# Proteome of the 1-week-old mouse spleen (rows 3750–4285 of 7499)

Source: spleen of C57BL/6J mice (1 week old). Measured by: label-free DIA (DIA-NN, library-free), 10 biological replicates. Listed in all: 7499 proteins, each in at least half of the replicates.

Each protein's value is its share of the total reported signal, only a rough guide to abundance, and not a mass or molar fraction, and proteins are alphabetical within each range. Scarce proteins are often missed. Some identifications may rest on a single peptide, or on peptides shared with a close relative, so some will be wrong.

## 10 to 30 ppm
• RIKEN cDNA 1810024B03 gene (1810024B03Rik)
• ATP-binding cassette sub-family D member 1 (Abcd1)
• Protein Abitram (Abitram)
• Acetyl-CoA carboxylase 1 (Acaca)
• Golgi resident protein GCP60 (Acbd3)
• Acylphosphatase-2 (Acyp2)
• Actin filament-associated protein 1-like 2 (Afap1l2)
• Mitochondrial inner membrane m-AAA protease component AFG3L1 (Afg3l1)
• N(4)-(beta-N-acetylglucosaminyl)-L-asparaginase (Aga)
• 1-acyl-sn-glycerol-3-phosphate acyltransferase alpha (Agpat1)
• 1-acyl-sn-glycerol-3-phosphate acyltransferase gamma (Agpat3)
• Putative adenosylhomocysteinase 3 (Ahcyl2)
• Aldehyde dehydrogenase family 3 member B1 (Aldh3b1)
• Alpha-1,3/1,6-mannosyltransferase ALG2 (Alg2)
• RNA demethylase ALKBH5 (Alkbh5)
• Protein AMBP (Ambp)
• Nuclear protein AMMECR1 (Ammecr1)
• Anaphase-promoting complex subunit 13 (Anapc13)
• Anaphase-promoting complex subunit 5 (Anapc5)
• Ankyrin repeat and KH domain-containing 1 (Ankhd1)
• Anoctamin-6 (Ano6)
• AP-3 complex subunit sigma-1 (Ap3s1)
• Apoptotic protease-activating factor 1 (Apaf1)
• Apolipoprotein B-100 (Apob)
• Apolipoprotein C-I (Apoc1)
• AT-rich interactive domain-containing protein 2 (Arid2)
• AT-rich interactive domain-containing protein 3A (Arid3a)
• Armadillo repeat-containing protein 10 (Armc10)
• Beta-arrestin-2 (Arrb2)
• Abnormal spindle-like microcephaly-associated protein homolog (Aspm)
• Tether containing UBX domain for GLUT4 (Aspscr1)
• Arginyl-tRNA--protein transferase 1 (Ate1)
• Activating transcription factor 7-interacting protein 1 (Atf7ip)
• Cysteine protease ATG4B (Atg4b)
• Calcium-transporting ATPase type 2C member 1 (Atp2c1)
• V-type proton ATPase subunit B, kidney isoform (Atp6v1b1)
• ATP synthase mitochondrial F1 complex assembly factor 2 (Atpaf2)
• Ataxin-3 (Atxn3)
• Tyrosine-protein kinase receptor UFO (Axl)
• Beta-1,4 N-acetylgalactosaminyltransferase 1 (B4galnt1)
• BAG family molecular chaperone regulator 5 (Bag5)
• Bromodomain adjacent to zinc finger domain protein 2A (Baz2a)
• 2-oxoisovalerate dehydrogenase subunit alpha, mitochondrial (Bckdha)
• B-cell CLL/lymphoma 7 protein family member A (Bcl7a)
• BMP-2-inducible protein kinase (Bmp2k)
• BMS1 homolog, ribosome assembly protein (Yeast) (Bms1)
• BCL2/adenovirus E1B 19 kDa protein-interacting protein 3-like (Bnip3l)
• Biorientation of chromosomes in cell division protein 1-like 1 (Bod1l)
• Golgi-resident adenosine 3',5'-bisphosphate 3'-phosphatase (Bpnt2)
• Lys-63-specific deubiquitinase BRCC36 (Brcc3)
• Bromodomain-containing protein 2 (Brd2)
• Bromodomain-containing protein 3 (Brd3)
• Calcium-binding protein 39-like (Cab39l)
• VWFA and cache domain-containing protein 1 (Cachd1)
• Calcium/calmodulin-dependent protein kinase type II subunit gamma (Camk2g)
• Adenylyl cyclase-associated protein 2 (Cap2)
• Calpain-5 (Capn5)
• Caspase-2 (Casp2)
• Carbonyl reductase [NADPH] 3 (Cbr3)
• Coiled-coil and C2 domain-containing protein 1B (Cc2d1b)
• Coiled-coil domain-containing protein 50 (Ccdc50)
• Coiled-coil domain-containing protein 93 (Ccdc93)
• Cyclin-H (Ccnh)
• CD48 antigen (Cd48)
• Cdc42 effector protein 1 (Cdc42ep1)
• Cdc42 effector protein 4 (Cdc42ep4)
• Cell division control protein 45 homolog (Cdc45)
• Cadherin-5 (Cdh5)
• Cyclin-dependent kinase 12 (Cdk12)
• Cyclin-dependent kinase 4 inhibitor D (Cdkn2d)
• Centrin-3 (Cetn3)
• MICOS complex subunit Mic25 (Chchd6)
• Serine/threonine-protein kinase Chk1 (Chek1)
• Cholesin (Chlsn)
• Charged multivesicular body protein 2b (Chmp2b)
• Calcineurin B homologous protein 1 (Chp1)
• Chromatin accessibility complex protein 1 (Chrac1)
• Chloride channel CLIC-like protein 1 (Clcc1)
• Dual specificity protein kinase CLK3 (Clk3)
• Clusterin (Clu)
• CCR4-NOT transcription complex subunit 10 (Cnot10)
• Cytochrome c oxidase assembly factor 6 homolog (Coa6)
• Conserved oligomeric Golgi complex subunit 7 (Cog7)
• COMM domain-containing protein 1 (Commd1)
• COMM domain-containing protein 4 (Commd4)
• Cytochrome c oxidase subunit 7A2-like, mitochondrial (Cox7a2l)
• Ceruloplasmin (Cp)
• Carnitine O-acetyltransferase (Crat)
• Cysteine-rich PDZ-binding protein (Cript)
• Peroxisomal carnitine O-octanoyltransferase (Crot)
• Cysteine and glycine-rich protein 3 (Csrp3)
• Catenin alpha-2 (Ctnna2)
• Chymotrypsinogen B (Ctrb1)
• Cytoplasmic tRNA 2-thiolation protein 2 (Ctu2)
• CUE domain-containing protein 2 (Cuedc2)
• Copper homeostasis protein cutC homolog (Cutc)
• NADH-cytochrome b5 reductase 1 (Cyb5r1)
• Cytochrome P450 2B10 (Cyp2b10)
• Lanosterol 14-alpha demethylase (Cyp51a1)
• CYFIP-related Rac1 interactor A (Cyria)
• Disheveled-associated activator of morphogenesis 1 (Daam1)
• Death-associated protein kinase 2 (Dapk2)
• DDB1- and CUL4-associated factor 1 (Dcaf1)
• DDB1- and CUL4-associated factor 13 (Dcaf13)
• dCTP pyrophosphatase 1 (Dctpp1)
• DCN1-like protein 5 (Dcun1d5)
• Probable ATP-dependent RNA helicase DDX41 (Ddx41)
• DENN domain-containing protein 10 (Dennd10)
• Diacylglycerol kinase eta (Dgkh)
• Diacylglycerol kinase zeta (Dgkz)
• Dehydrogenase/reductase SDR family member 7 (Dhrs7)
• Dehydrogenase/reductase SDR family member 7B (Dhrs7b)
• ATP-dependent RNA helicase DHX30 (Dhx30)
• RNA helicase (Dhx38)
• Dimethyladenosine transferase (Dimt1)
• Disco-interacting protein 2 homolog B (Dip2b)
• Disks large-associated protein 4 (Dlgap4)
• Dystrophin (Dmd)
• DmX-like protein 1 (Dmxl1)
• DNA replication ATP-dependent helicase/nuclease DNA2 (Dna2)
• DnaJ homolog subfamily C member 17 (Dnajc17)
• DnaJ homolog subfamily C member 24 (Dnajc24)
• Dedicator of cytokinesis protein 10 (Dock10)
• Deoxyhypusine hydroxylase (Dohh)
• Diphthine methyl ester synthase (Dph5)
• Desmocollin-2 (Dsc2)
• Kinetochore-associated protein DSN1 homolog (Dsn1)
• D-aminoacyl-tRNA deacylase 2 (Dtd2)
• tRNA-dihydrouridine(47) synthase [NAD(P)(+)]-like (Dus3l)
• Dual specificity protein phosphatase 3 (Dusp3)
• Dual specificity tyrosine-phosphorylation-regulated kinase 1A (Dyrk1a)
• Etoposide-induced protein 2.4 (Ei24)
• Eukaryotic translation initiation factor 4E transporter (Eif4enif1)
• Eukaryotic translation initiation factor 4 gamma 3 (Eif4g3)
• EARP and GARP complex-interacting protein 1 (Eipr1)
• Engulfment and cell motility protein 2 (Elmo2)
• Elongin-A (Eloa)
• Elongator complex protein 4 (Elp4)
• ER membrane protein complex subunit 4 (Emc4)
• Echinoderm microtubule-associated protein-like 3 (Eml3)
• Bis(5'-adenosyl)-triphosphatase enpp4 (Enpp4)
• Ectonucleoside triphosphate diphosphohydrolase 1 (Entpd1)
• Ephrin type-B receptor 3 (Ephb3)
• Epoxide hydrolase 1 (Ephx1)
• Bifunctional epoxide hydrolase 2 (Ephx2)
• Endoplasmic reticulum-Golgi intermediate compartment protein 1 (Ergic1)
• ERI1 exoribonuclease 3 (Eri3)
• Erlin-1 (Erlin1)
• ESF1 homolog (Esf1)
• Exocyst complex component 3 (Exoc3)
• Exocyst complex component 5 (Exoc5)
• Exosome complex component CSL4 (Exosc1)
• Prothrombin (F2)
• Acyl-CoA (8-3)-desaturase (Fads1)
• Protein FAM177A1 (Fam177a1)
• Protein FAM210B, mitochondrial (Fam210b)
• Protein FAM234B (Fam234b)
• Protein FAM3C (Fam3c)
• Protein FAM76B (Fam76b)
• Family with sequence similarity 98, member C (Fam98c)
• Filamin-binding LIM protein 1 (Fblim1)
• Fibulin-2 (Fbln2)
• F-box only protein 7 (Fbxo7)
• F-BAR domain only protein 2 (Fcho2)
• Tyrosine-protein kinase Fgr (Fgr)
• Flotillin-2 (Flot2)
• Forkhead box protein O3 (Foxo3)
• FERM domain-containing protein 5 (Frmd5)
• Gamma-aminobutyric acid receptor-associated protein-like 1 (Gabarapl1)
• Large ribosomal subunit protein mL64 (Gadd45gip1)
• Golgi-specific brefeldin A-resistance guanine nucleotide exchange factor 1 (Gbf1)
• Guanylate-binding protein 9 (Gbp9)
• GRIP and coiled-coil domain-containing protein 1 (Gcc1)
• Glycine cleavage system H protein, mitochondrial (Gcsh)
• Ribosome-releasing factor 2, mitochondrial (Gfm2)
• ADP-ribosylation factor-binding protein GGA2 (Gga2)
• Gamma-glutamylcyclotransferase (Ggct)
• DNA replication complex GINS protein PSF1 (Gins1)
• DNA replication complex GINS protein PSF3 (Gins3)
• Glucocorticoid modulatory element-binding protein 2 (Gmeb2)
• Geminin (Gmnn)
• Bifunctional UDP-N-acetylglucosamine 2-epimerase/N-acetylmannosamine kinase (Gne)
• Nucleolar GTP-binding protein 2 (Gnl2)
• Glucosamine-6-phosphate deaminase 2 (Gnpda2)
• Golgin subfamily A member 3 (Golga3)
• Golgin subfamily A member 4 (Golga4)
• Golgin subfamily A member 5 (Golga5)
• Golgi membrane protein 1 (Golm1)
• Golgi SNAP receptor complex member 2 (Gosr2)
• Platelet glycoprotein Ib alpha chain (Gp1ba)
• Platelet glycoprotein V (Gp5)
• GPALPP motifs-containing protein 1 (Gpalpp1)
• Glypican-4 (Gpc4)
• G-protein-signaling modulator 3 (Gpsm3)
• GRIP1-associated protein 1 (Gripap1)
• G-rich sequence factor 1 (Grsf1)
• Glutathione S-transferase theta-1 (Gstt1)
• Glutathione S-transferase theta-2 (Gstt2)
• General transcription factor IIE subunit 1 (Gtf2e1)
• PTB domain-containing engulfment adapter protein 1 (Gulp1)
• Class II histocompatibility antigen, M alpha chain (H2-DMa)
• H2-M beta 2 (H2-DMb2)
• H-2 class II histocompatibility antigen, E-B beta chain (H2-Eb1)
• H-2 class I histocompatibility antigen, D-37 alpha chain (H2-T23)
• Factor VII-activating protease (Habp2)
• Very-long-chain (3R)-3-hydroxyacyl-CoA dehydratase 2 (Hacd2)
• Histidine--tRNA ligase, mitochondrial (Hars2)
• MTRF1L release factor glutamine methyltransferase (Hemk1)
• E3 ubiquitin-protein ligase HERC2 (Herc2)
• Protein HIRA (Hira)
• HIRA-interacting protein 3 (Hirip3)
• Hexokinase-2 (Hk2)
• HCLS1-binding protein 3 (Hs1bp3)
• Inactive hydroxysteroid dehydrogenase-like protein 1 (Hsdl1)
• Heat shock 70 kDa protein 13 (Hspa13)
• Interferon-activable protein 211 (Ifi211)
• Insulin-like growth factor 2 mRNA-binding protein 2 (Igf2bp2)
• Ig gamma-1 chain C region, membrane-bound form (Ighg1)
• Immunity-related GTPase family M protein 3 (Igtp)
• Integrator complex subunit 11 (Ints11)
• Integrator complex subunit 12 (Ints12)
• Integrator complex subunit 9 (Ints9)
• IQ motif and SEC7 domain-containing protein 1 (Iqsec1)
• Interferon regulatory factor 2-binding protein 1 (Irf2bp1)
• Interferon regulatory factor 9 (Irf9)
• Interferon-stimulated 20 kDa exonuclease-like 2 (Isg20l2)
• Integrin alpha-V (Itgav)
• Integrin beta-5 (Itgb5)
• Inter-alpha-trypsin inhibitor heavy chain H2 (Itih2)
• Integral membrane protein 2B (Itm2b)
• Inositol 1,4,5-trisphosphate-gated calcium channel ITPR1 (Itpr1)
• Influenza virus NS1A-binding protein homolog (Ivns1abp)
• Protein jagunal homolog 1 (Jagn1)
• Bifunctional arginine demethylase and lysyl-hydroxylase JMJD6 (Jmjd6)
• Voltage-gated inwardly rectifying potassium channel KCNH7 (Kcnh7)
• Kinesin-like protein KIF23 (Kif23)
• DNA/RNA-binding protein KIN17 (Kin)
• Kinesin light chain 4 (Klc4)
• Small kinetochore-associated protein (Knstrn)
• Keratin, type I cytoskeletal 17 (Krt17)
• Keratin, type II cytoskeletal 2 oral (Krt76)
• Keratin, type II cytoskeletal 79 (Krt79)
• Neural cell adhesion molecule L1 (L1cam)
• Serine beta-lactamase-like protein LACTB, mitochondrial (Lactb)
• EKC/KEOPS complex subunit Lage3 (Lage3)
• Laminin subunit alpha-4 (Lama4)
• Probable leucine--tRNA ligase, mitochondrial (Lars2)
• Protein LBH (Lbh)
• LEM domain-containing protein 2 (Lemd2)
• RNA polymerase-associated protein LEO1 (Leo1)
• DNA ligase 3 (Lig3)
• Leiomodin-1 (Lmod1)
• Leucine-rich repeat and calponin homology domain-containing protein 1 (Lrch1)
• Low-density lipoprotein receptor-related protein 2 (Lrp2)
• Leucine-rich repeat and WD repeat-containing protein 1 (LRWD1)
• U6 snRNA-associated Sm-like protein LSm1 (Lsm1)
• Protein LTV1 homolog (Ltv1)
• Core histone macro-H2A.2 (Macroh2a2)
• Transcription factor MafG (Mafg)
• Protein MAK16 homolog (Mak16)
• Dual specificity mitogen-activated protein kinase kinase 6 (Map2k6)
• Mitogen-activated protein kinase kinase kinase kinase 1 (Map4k1)
• MAP/microtubule affinity-regulating kinase 4 (Mark4)
• Methylcrotonoyl-CoA carboxylase subunit alpha, mitochondrial (Mccc1)
• Methylcrotonoyl-CoA carboxylase beta chain, mitochondrial (Mccc2)
• Midasin (Mdn1)
• Mediator of RNA polymerase II transcription subunit 15 (Med15)
• Mediator of RNA polymerase II transcription subunit 30 (Med30)
• Mitochondrial fission factor (Mff)
• Lactadherin (Mfge8)
• Melanoma inhibitory activity protein 2 (Mia2)
• Transport and Golgi organization protein 1 homolog (Mia3)
• Mesoderm induction early response protein 1 (Mier1)
• Mitochondrial intermediate peptidase (Mipep)
• Multiple myeloma tumor-associated protein 2 homolog (Mmtag2)
• Macrophage-expressed gene 1 protein (Mpeg1)
• Large ribosomal subunit protein uL1m (Mrpl1)
• Large ribosomal subunit protein uL10m (Mrpl10)
• Large ribosomal subunit protein uL14m (Mrpl14)
• Large ribosomal subunit protein uL15m (Mrpl15)
• Large ribosomal subunit protein bL28m (Mrpl28)
• Large ribosomal subunit protein uL3m (Mrpl3)
• Large ribosomal subunit protein bL32m (Mrpl32)
• Large ribosomal subunit protein mL55 (Mrpl55)
• Large ribosomal subunit protein mL65 (Mrps30)
• Small ribosomal subunit protein mS31 (Mrps31)
• Small ribosomal subunit protein mS35 (Mrps35)
• Small ribosomal subunit protein bS6m (Mrps6)
• NADH-ubiquinone oxidoreductase chain 5 (Mtnd5)
• Myeloid differentiation primary response protein MyD88 (Myd88)
• Unconventional myosin-Ib (Myo1b)
• Unconventional myosin-IXb (Myo9b)
• Mitotic-spindle organizing protein 1 (Mzt1)
• N-alpha-acetyltransferase 20 (Naa20)
• N-acylethanolamine-hydrolyzing acid amidase (Naaa)
• Alpha-N-acetylglucosaminidase (Naglu)
• Nicotinate phosphoribosyltransferase (Naprt)
• Condensin-2 complex subunit G2 (Ncapg2)
• Nck-associated protein 1-like (Nckap1l)
• Nuclear distribution protein nudE homolog 1 (Nde1)
• Serine/threonine-protein kinase Nek9 (Nek9)
• Negative elongation factor E (Nelfe)
• Ribosome quality control complex subunit NEMF (Nemf)
• Nexilin (Nexn)
• Nuclear factor 1 B-type (Nfib)
• Nuclear factor NF-kappa-B p100 subunit (Nfkb2)
• NHL repeat-containing protein 3 (Nhlrc3)
• Protein NipSnap homolog 1 (Nipsnap1)
• Nucleolar protein 10 (Nol10)
• Nucleolar protein 9 (Nop9)
• NPC intracellular cholesterol transporter 1 (Npc1)
• Atrial natriuretic peptide receptor 2 (Npr2)
• Glucocorticoid receptor (Nr3c1)
• GTPase NRas (Nras)
• Ribosome biogenesis protein NSA2 homolog (Nsa2)
• Non-structural maintenance of chromosomes element 1 homolog (Nsmce1)
• Non-structural maintenance of chromosomes element 4 (Nsmce4a)
• Optic atrophy 3 protein homolog (Opa3)
• Origin recognition complex subunit 1 (Orc1)
• ORM1-like protein 2 (Ormdl2)
• Oxysterol-binding protein-related protein 11 (Osbpl11)
• OTU domain-containing protein 4 (Otud4)
• Esterase OVCA2 (Ovca2)
• Paladin (Pald1)
• Poly(ADP-ribose) glycohydrolase (Parg)
• Protein mono-ADP-ribosyltransferase PARP14 (Parp14)
• PCNA-interacting partner (Parpbp)
• Phosphatidylethanolamine-binding protein 2 (Pbp2)
• Pericentriolar material 1 protein (Pcm1)
• Phosducin-like protein (Pdcl)
• [Pyruvate dehydrogenase (acetyl-transferring)] kinase isozyme 1, mitochondrial (Pdk1)
• 3-phosphoinositide-dependent protein kinase 1 (Pdpk1)
• Peroxisomal membrane protein PEX14 (Pex14)
• Glucose 1,6-bisphosphate synthase (Pgm2l1)
• Phosphatase and actin regulator 4 (Phactr4)
• Sesquipedalian-2 (Pheta2)
• PHD finger protein 10 (Phf10)
• Lysine-specific demethylase PHF2 (Phf2)
• PHD finger protein 6 (Phf6)
• PH-interacting protein (Phip)
• Phosphatidylinositol 4-kinase alpha (Pi4ka)
• Phosphatidylinositol N-acetylglucosaminyltransferase subunit Q (Pigq)
• GPI-anchor transamidase component PIGT (Pigt)
• GPI alpha-1,4-mannosyltransferase I, stabilizing subunit (Pigx)
• Phosphatidylinositol 3-kinase catalytic subunit type 3 (Pik3c3)
• Pirin (Pir)
• PITH domain-containing protein 1 (Pithd1)
• Lysosomal phospholipase A and acyltransferase (Pla2g15)
• Inactive phospholipase C-like protein 2 (Plcl2)
• Pleckstrin homology domain-containing family F member 1 (Plekhf1)
• Procollagen-lysine,2-oxoglutarate 5-dioxygenase 1 (Plod1)
• Multifunctional procollagen lysine hydroxylase and glycosyltransferase LH3 (Plod3)
• Phospholipid scramblase 3 (Plscr3)
• Polyamine-modulated factor 1 (Pmf1)
• Phosphomevalonate kinase (Pmvk)
• Arginine/serine-rich protein PNISR (Pnisr)
• Podocalyxin (Podxl)
• GDP-fucose protein O-fucosyltransferase 2 (Pofut2)
• Protein O-glucosyltransferase 2 (Poglut2)
• DNA polymerase beta (Polb)
• Popeye domain-containing protein 3 (Popdc3)
• Peptidyl-prolyl cis-trans isomerase-like 4 (Ppil4)
• Protein phosphatase 1F (Ppm1f)
• Serine/threonine-protein phosphatase 2A 56 kDa regulatory subunit epsilon isoform (Ppp2r5e)
• Serine/threonine-protein phosphatase 2B catalytic subunit beta isoform (Ppp3cb)
• Palmitoyl-protein thioesterase 1 (Ppt1)
• Serine/threonine-protein kinase D2 (Prkd2)
• Protein arginine N-methyltransferase 3 (Prmt3)
• Pre-mRNA-splicing factor 18 (Prpf18)
• Pre-mRNA-processing factor 39 (Prpf39)
• Phosphoribosyl pyrophosphate synthase-associated protein 2 (Prpsap2)
• PH and SEC7 domain-containing protein 3 (Psd3)
• Presenilin-1 (Psen1)
• 26S proteasome non-ATPase regulatory subunit 10 (Psmd10)
• Proteasome assembly chaperone 3 (Psmg3)
• Tyrosine-protein phosphatase non-receptor type 23 (Ptpn23)
• Peroxidasin homolog (Pxdn)
• UPF0449 protein C19orf25 homolog (Q9D7E4)
• Ras-related protein Rab-3D (Rab3d)
• Ras-related protein Rab-4A (Rab4a)
• Ras-related protein Rab-9A (Rab9a)
• Rab GTPase-binding effector protein 2 (Rabep2)
• Rab GTPase-activating protein 1 (Rabgap1)
• Geranylgeranyl transferase type-2 subunit beta (Rabggtb)
• Rab-like protein 6 (Rabl6)
• Ankycorbin (Rai14)
• Probable arginine--tRNA ligase, mitochondrial (Rars2)
• Ras association domain-containing protein 2 (Rassf2)
• Retinoblastoma-associated protein (Rb1)
• RNA-binding protein 28 (Rbm28)
• RNA-binding motif protein 6 (Rbm6)
• RNA-binding protein with multiple splicing (Rbpms)
• N-acylglucosamine 2-epimerase (Renbp)
• RNA exonuclease 4 (Rexo4)
• Serine/threonine-protein kinase RIO3 (Riok3)
• Rho family-interacting cell polarization regulator 2 (Ripor2)
• Regulator of microtubule dynamics protein 1 (Rmdn1)
• E3 ubiquitin-protein ligase RMND5A (Rmnd5a)
• Putative large ribosomal subunit protein eL32' (Rpl32-ps)
• Large ribosomal subunit protein uL30-like 1 (Rpl7l1)
• Ribonuclease P protein subunit p25-like protein (Rpp25l)
• Ribonuclease P protein subunit p38 (Rpp38)
• Regulation of nuclear pre-mRNA domain-containing protein 2 (Rprd2)
• RRP15-like protein (Rrp15)
• Ryanodine receptor 2 (Ryr2)
• Saccharopine dehydrogenase-like oxidoreductase (Sccpdh)
• Protein scribble homolog (Scrib)
• Protein transport protein Sec16A (Sec16a)
• Selenoprotein F (Selenof)
• Thioredoxin reductase-like selenoprotein T (Selenot)
• Selenide, water dikinase 2 (Sephs2)
• Sphingosine-1-phosphate phosphatase 1 (Sgpp1)
• SH2 domain-containing protein 4A (Sh2d4a)
• Sialate O-acetylesterase (Siae)
• Superkiller complex protein 2 (Skic2)
• Sickle tail protein (Skt)
• Mitochondrial glutamate carrier 1 (Slc25a22)
• Solute carrier family 4 (anion exchanger), member 1, adaptor protein (Slc4a1ap)
• Antileukoproteinase (Slpi)
• SNARE-associated protein Snapin (Snapin)
• Spastin (Spast)
• Kinetochore protein Spc25 (Spc25)
• Signal peptide peptidase-like 2A (Sppl2a)
• Signal peptide peptidase-like 2B (Sppl2b)
• Spectrin beta chain (Sptbn2)
• Sequestosome-1 (Sqstm1)
• S1 RNA-binding domain-containing protein 1 (Srbd1)
• Splicing regulatory glutamine/lysine-rich protein 1 (Srek1)
• Stabilin-1 (Stab1)
• AMSH-like protease (Stambpl1)
• StAR-related lipid transfer protein 5 (Stard5)
• Signal transducer and activator of transcription 5A (Stat5a)
• Double-stranded RNA-binding protein Staufen homolog 1 (Stau1)
• Serine/threonine-protein kinase 3 (Stk3)
• Steryl-sulfatase (Sts)
• Syntaxin-17 (Stx17)
• Syntaxin-5 (Stx5)
• Syntaxin-6 (Stx6)
• SURP and G-patch domain-containing protein 1 (Sugp1)
• ATP-dependent RNA helicase SUPV3L1, mitochondrial (Supv3l1)
• Surfeit locus protein 6 (Surf6)
• Sushi domain-containing protein 2 (Susd2)
• Histone-lysine N-methyltransferase SUV39H1 (Suv39h1)
• Polycomb protein Suz12 (Suz12)
• Small VCP/p97-interacting protein (Svip)
• Synaptojanin-1 (Synj1)
• Synaptojanin-2-binding protein (Synj2bp)
• Synaptopodin (Synpo)
• Synaptopodin-2 (Synpo2)
• Transcription initiation factor TFIID subunit 7 (Taf7)
• Transcription initiation factor TFIID subunit 9 (Taf9)
• tRNA (guanosine(18)-2'-O)-methyltransferase TARBP1 (Tarbp1)
• Threonine--tRNA ligase, mitochondrial (Tars2)
• Serine/threonine-protein kinase TBK1 (Tbk1)
• FAST kinase domain-containing protein 4 (Tbrg4)
• Thromboxane-A synthase (Tbxas1)
• Transcription factor E2-alpha (Tcf3)
• T-complex protein 11-like protein 2 (Tcp11l2)
• Teneurin-1 (Tenm1)
• Telomeric repeat-binding factor 2-interacting protein 1 (Terf2ip)
• Testis-expressed protein 10 (Tex10)
• T-cell-specific guanine nucleotide triphosphate-binding protein 2 (Tgtp2/Tgtp1)
• THAP domain-containing protein 11 (Thap11)
• Thrombomodulin (Thbd)
• THO complex subunit 5 homolog (Thoc5)
• Protein timeless homolog (Timeless)
• Mitochondrial import inner membrane translocase subunit Tim17-B (Timm17b)
• Mitochondrial import inner membrane translocase subunit Tim29 (Timm29)
• Translation machinery-associated protein 16 (Tma16)
• Transmembrane emp24 domain-containing protein 3 (Tmed3)
• Transmembrane protein 11, mitochondrial (Tmem11)
• Putative divalent cation/proton antiporter TMEM165 (Tmem165)
• Protein kish-A (Tmem167a)
• Transmembrane protein 19 (Tmem19)
• Transmembrane protein 87A (Tmem87a)
• Proton-transporting V-type ATPase complex assembly regulator TMEM9 (Tmem9)
• 182 kDa tankyrase-1-binding protein (Tnks1bp1)
• Trinucleotide repeat-containing gene 6B protein (Tnrc6b)
• DNA topoisomerase 3-beta-1 (Top3b)
• Torsin-1B (Tor1b)
• TOX high mobility group box family member 4 (Tox4)
• TRAF-type zinc finger domain-containing protein 1 (Trafd1)
• Trafficking protein particle complex subunit 1 (Trappc1)
• Trafficking protein particle complex subunit 2-like protein (Trappc2l)
• Trafficking protein particle complex subunit 6B (Trappc6b)
• TP53-regulated inhibitor of apoptosis 1 (Triap1)
• E3 ubiquitin-protein ligase TRIM33 (Trim33)
• tRNA (adenine(58)-N(1))-methyltransferase non-catalytic subunit TRM6 (Trmt6)
• Transformation/transcription domain-associated protein (Trrap)
• Tetraspanin-31 (Tspan31)
• Translocator protein (Tspo)
• Tetratricopeptide repeat protein 23-like (Ttc23l)
• Gamma-tubulin complex component 2 (Tubgcp2)
• Gamma-tubulin complex component 3 (Tubgcp3)
• Terminal uridylyltransferase 7 (Tut7)
• Thioredoxin-interacting protein (Txnip)
• UDP-N-acetylhexosamine pyrophosphorylase (Uap1)
• Ubiquitin-protein ligase E3C (Ube3c)
• Ubiquitin-like protein 7 (Ubl7)
• Upstream-binding protein 1 (Ubp1)
• E3 ubiquitin-protein ligase UBR1 (Ubr1)
• E3 ubiquitin-protein ligase UBR2 (Ubr2)
• UBX domain-containing protein 4 (Ubxn4)
• E3 ubiquitin-protein ligase UHRF2 (Uhrf2)
• Uromodulin (Umod)
• Regulator of nonsense transcripts 2 (Upf2)
• Vesicle transport protein USE1 (Use1)
• Upstream stimulatory factor 2 (Usf2)
• Undifferentiated embryonic cell transcription factor 1 (Utf1)
• U3 small nucleolar RNA-associated protein 14 homolog A (Utp14a)
• Protein VAC14 homolog (Vac14)
• Vascular endothelial zinc finger 1 (Vezf1)
• Vacuolar ATPase assembly protein VMA22 (Vma22)
• Vacuolar protein sorting-associated protein 11 homolog (Vps11)
• Vacuolar protein sorting-associated protein 45 (Vps45)
• V-type immunoglobulin domain-containing suppressor of T-cell activation (Vsir)
• Vesicle transport through interaction with t-SNAREs homolog 1B (Vti1b)
• WW domain-containing adapter protein with coiled-coil (Wac)
• WD repeat-containing protein 37 (Wdr37)
• WD repeat-containing protein 55 (Wdr55)
• tRNA (34-2'-O)-methyltransferase regulator WDR6 (Wdr6)
• WD repeat-containing protein 76 (Wdr76)
• ATPase WRNIP1 (Wrnip1)
• Transcriptional coactivator YAP1 (Yap1)
• Tyrosine-protein kinase Yes (Yes1)
• Protein YIPF4 (Yipf4)
• Ubiquitin thioesterase OTU1 (Yod1)
• Protein yippee-like 5 (Ypel5)
• 3'-5' RNA helicase YTHDC2 (Ythdc2)
• Zinc finger CCCH domain-containing protein 13 (Zc3h13)
• AN1-type zinc finger protein 2B (Zfand2b)
• Zinc finger protein with KRAB and SCAN domains 3 (Zkscan3)
• Zinc finger MIZ domain-containing protein 1 (Zmiz1)
• Zinc finger protein 512 (Znf512)
• Zinc finger protein 865 (Znf865)
• Protein zwilch homolog (Zwilch)